Title: Lipid species in untreated human U2OS osteosarcoma cells expressing Dmr-PERK (positive-mode LC-MS) [1-300 of 600]

These human U2OS osteosarcoma cells carry an engineered PERK kinase fused to a drug-responsive dimerization domain (Dmr-PERK). Adding the small-molecule dimerizer AP20187 forces the kinase to self-associate and switch on the integrated stress response without first stressing the endoplasmic reticulum. This sample is the untreated starting point, and its lipids were extracted with MTBE and measured by reversed-phase LC-MS in positive ion mode.

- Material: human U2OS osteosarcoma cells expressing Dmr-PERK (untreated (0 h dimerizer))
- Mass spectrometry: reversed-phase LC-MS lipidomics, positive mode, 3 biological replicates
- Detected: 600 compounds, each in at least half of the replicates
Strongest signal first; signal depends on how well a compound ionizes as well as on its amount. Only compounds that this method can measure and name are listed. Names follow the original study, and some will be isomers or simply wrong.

1. PC 16:0_18:1
2. PC 16:0_18:2
3. PC 18:1_16:0
4. PC 32:1
5. PC 20:4_16:0
6. PC 16:0_16:0
7. PC 16:1_16:0
8. SM 18:1;O/16:0;O
9. PC 18:1_18:1
10. PC 18:1_18:2
11. PC 14:0_16:0
12. PC 18:2_18:1
13. PC 30:0
14. PC 16:0/14:0
15. SM 18:0;O/16:0;O
16. DG 18:0_20:4
17. PC 16:0/16:1
18. PC 16:0_20:3
19. PC 18:0_18:1
20. PC 17:1_16:0
21. PC 20:4_18:1
22. PE 17:1_15:0
23. Cer 20:0;O3/15:0
24. PC 16:0/18:3
25. PC 16:1_18:1
26. LCB 22:1;O2
27. PE P-16:0/20:4
28. PC 15:0_16:0
29. LCB 16:0;O
30. PC 18:1_18:0
31. SM 14:1;O2/20:0
32. PS 18:0_18:1
33. PI 18:0_20:4
34. LCB 22:0;O2
35. LCB 18:1;O2
36. PE P-16:0/22:6
37. PC 18:1_15:2
38. PC 15:2_18:1
39. PE 16:0_18:1
40. PS 16:0_18:1
41. PC 15:1_18:1
42. Cer 16:0;O2/16:0
43. SM 42:1;O2
44. PC 18:1/20:4
45. PE 18:0_18:1
46. PE P-18:1/20:4
47. LCB 18:0;O
48. PC 16:0/20:5
49. PC 20:4_15:1
50. PE P-18:0/20:4
51. PS 15:0_19:0
52. LPC 16:0
53. TG 16:0_16:1_20:1
54. PE P-16:0/22:5
55. PC 16:0_15:0
56. PS 18:0_20:4
57. PE P-16:0/22:4
58. LCB 20:1;O2
59. PC 18:1_20:3
60. PC 13:0_20:4
61. SM 18:1;O/18:5;O
62. TG 16:1_18:0_16:0
63. PS 17:1_18:1
64. PE 16:0_18:2
65. PC 18:3_16:1
66. PE 16:0/18:2
67. PS 18:0_22:5
68. LCB 16:0;O3
69. PC 18:2_18:0
70. PC 17:1_15:0
71. SM 20:1;O3/16:2;O
72. PC 18:0_16:0
73. Cer 18:0;O2/16:0
74. SM 18:1;O2/16:0
75. SM 18:1;O2/16:1
76. Cer 18:1;O2/24:0
77. PC 20:5_18:0
78. DG 20:4_18:0
79. TG 16:0_18:1_20:1
80. PC 15:0_20:2
81. PC 18:1_16:1
82. PC 16:2_16:0
83. PC 16:0/22:6
84. LPC 18:0
85. PE P-18:1/22:6
86. SM 18:1;O/24:1;O
87. DG 18:0_22:4
88. PC 18:1_17:0
89. PC 22:4_16:0
90. PC 20:4_18:0
91. TG 14:0_18:0_18:2
92. PC 20:5_18:1
93. TG 14:0_18:0_20:1
94. TG 16:0_16:1_18:1
95. PC 16:1_14:0
96. PS 18:0_20:3
97. TG 14:0_16:0_18:1
98. SM 18:0;O2/16:0
99. LCB 18:0;O3
100. PC 35:3
101. PC P-16:0_20:4
102. PC 14:0_14:0
103. PC 18:1/22:5
104. DG 16:0_22:5
105. TG 14:0_16:0_18:0
106. Cer 20:0;O/24:3
107. PC O-16:0_20:4
108. Cer 16:0;O/18:0;O
109. Cer 20:0;O2/18:0
110. PC 22:6_18:1
111. LCB 20:1;O
112. PC 18:0_20:3
113. PS 18:0_22:4
114. PC 18:1_16:2
115. PE P-18:0/22:4
116. PE P-16:0/20:5
117. PC 32:2
118. PE P-18:1/16:0
119. TG 16:0_18:1_18:2
120. PC 17:1_14:0
121. SM 18:1;O/14:0;O
122. DG 20:3_18:0
123. DG 16:0_20:4
124. PC 16:1_20:3
125. PC 16:1_17:1
126. PC 20:4_16:1
127. PC 16:1_15:0
128. PS 15:1_18:1
129. PC O-16:0_18:1
130. PC 18:1/20:1
131. TG 12:1_22:0_22:0
132. SM 18:0;O2/16:1;O
133. PS 18:1_18:1
134. PE 20:4_18:0
135. Cer 18:1;O/20:1
136. PC 20:4_14:0
137. PC 15:0_14:0
138. TG 16:1_18:0_18:2
139. Cer 20:0;O2/16:0
140. SM 18:1;O/15:0;O
141. Cer 16:0;O/15:0
142. TG 16:0_18:1_18:1
143. PC O-44:4
144. PC 16:0/17:1
145. Cer 19:1;O/23:1;O
146. TG 16:0_16:1_18:0
147. PC 15:0/18:1
148. HexCer 42:1;O2
149. PC 20:1_18:1
150. PC 18:2/18:2
151. PG 18:1_16:0
152. TG 16:1_18:1_18:1
153. PC O-16:0_16:0
154. SM 18:1;O2/24:1
155. PE P-18:0/22:5
156. PC 16:0/20:4
157. PE 18:0_18:2
158. PC O-38:5
159. PE P-18:0/20:5
160. PC 15:0/22:4
161. SM 18:1;O/24:2;O
162. PC 17:0_20:4
163. TG 16:0_18:1_22:5
164. HexCer 18:1;O2/24:0
165. TG 16:0_12:0_18:0
166. DG 18:1_16:0
167. SM 18:1;O/17:0;O
168. SM 34:1;O4
169. Cer 14:0;O2/16:0
170. DG 20:4_18:1
171. Cer 15:1;O2/15:0
172. SM 18:1;O/18:0;O
173. PC 16:0_16:2
174. PC 24:6_16:0
175. PE 16:1_18:1
176. SM 18:1;O2/24:0
177. PC 40:6
178. TG 16:0_18:1_20:3
179. CE 22:6
180. TG 16:0_18:0_22:5
181. TG 16:0_14:0_20:0
182. PC 22:4_18:1
183. Cer 18:1;O2/16:0
184. DG 18:0_20:3
185. PC 15:0/20:4
186. PE P-18:0/18:1
187. SM 18:1;O2/16:1;O
188. PC 20:4_18:2
189. PE P-16:0/22:3
190. Cer 18:1;O2/24:1
191. TG 16:0_18:1_22:4
192. LCB 22:2;O
193. PS 18:0_18:2
194. LPC 18:1/0:0
195. LCB 22:0;O
196. DG 18:1_18:1
197. LCB 15:0;O
198. DG 22:5_18:0
199. Cer 18:0;O2/22:1
200. PE O-16:0/22:5
201. PE P-17:0/20:4
202. TG 14:0_22:5_18:0
203. TG 14:0_16:0_24:5
204. PC 17:0_16:0
205. PC 22:4_15:1
206. PC P-18:1_20:4
207. PS 16:0_20:3
208. PC 15:0/18:3
209. PC 33:3
210. TG 16:0_18:2_20:2
211. DG 18:1_18:0
212. PC 37:6
213. PC P-16:0_22:6
214. PC O-18:0_20:4
215. TG 18:1/18:1/18:2
216. PE P-18:1/22:4
217. PE P-18:1/18:1
218. TG 14:0_18:0_20:4
219. SM 18:0;O2/16:1
220. PC 22:4_20:4
221. TG 18:0_18:1_18:1
222. PC 22:6_18:0
223. PC P-16:1_18:0
224. PC P-15:0_20:4
225. PI 18:1_20:4
226. PE 16:0/18:1
227. SM 18:1;O/22:0;O
228. PE 18:1/20:4
229. TG 14:0_18:1_22:4
230. TG 16:1_16:0_14:0
231. Cer 15:1;O/15:1
232. PC 22:5_20:4
233. Cer 14:0;O2/18:0
234. TG 16:0_16:2_18:1
235. TG 16:0_18:0_18:1
236. SM 18:1;O/18:1;O
237. PC 20:4_20:4
238. PI 16:0_20:4
239. Cer 18:1;O2/22:0
240. PI 18:0_20:3
241. PC 18:1_17:2
242. TG 16:0_18:2_20:3
243. PE P-16:0/20:3
244. Cer 22:0;O2/18:0
245. PC 17:1_18:1
246. PC P-16:0_16:0
247. SM 38:2;O2
248. PC 16:0_17:0
249. PC 22:4_16:1
250. TG 14:0_16:1_18:1 or TG 14:1_16:0_18:1
251. TG 16:0_18:1_14:1
252. SM 18:0;O2/20:2
253. PC 16:0_19:1
254. HexCer 18:0;O3/16:0
255. SM 17:0;O3/14:1;O
256. PC 18:0/22:4
257. DG 20:3_18:1
258. PS 18:1_24:0
259. DG 22:4_18:0
260. PE 18:0_22:6
261. PC 16:0/22:4
262. PC 17:1/18:2
263. PS 18:1_20:3
264. DG 20:3_16:0
265. PC 14:0/18:1
266. PC P-16:1_24:0
267. TG 12:0_14:0_18:0
268. DG 22:5_18:1
269. Cer 20:0;O3/22:1
270. TG 16:0_18:0_22:6
271. TG 16:0_18:2_20:4
272. PE 16:0/20:4
273. TG 16:0_22:4_20:3
274. Cer 16:1;O/18:1
275. TG 14:0_18:0_22:6
276. PE 18:1/18:1
277. PC P-16:0_14:0
278. PC 22:6_16:0
279. TG 16:0_20:4_22:4
280. PS 18:0_20:2
281. SM 14:0;O/20:2;O
282. TG 16:0_18:0_20:1
283. LCB 20:0;O3
284. DG 18:1_22:6
285. PC P-16:0_20:3
286. PC 18:1_19:1
287. PE P-18:1/22:5
288. TG 18:0_18:1_18:3
289. TG 16:0_18:1_14:0
290. PC 18:2_16:0
291. PS 17:0_18:1
292. TG 18:0_18:1_20:4
293. PE 18:1/20:3
294. DG 20:1_16:1
295. LCB 14:0;O3
296. TG 16:0_20:1_18:1
297. PE 35:2
298. DG 18:2_18:0
299. TG 16:1_18:1_22:6
300. PC 16:1_19:2

Phosphatidylcholines with a palmitoyl (16:0) chain paired with oleate or linoleate lead the list, as expected for the bulk membrane lipid of cultured mammalian cells. Sphingomyelins and ether-linked (plasmalogen) PE species also appear among the stronger signals, while triglycerides and cholesteryl esters are detected mostly lower down. Some sphingolipid annotations with unusual chain combinations are tentative assignments from fragment matching.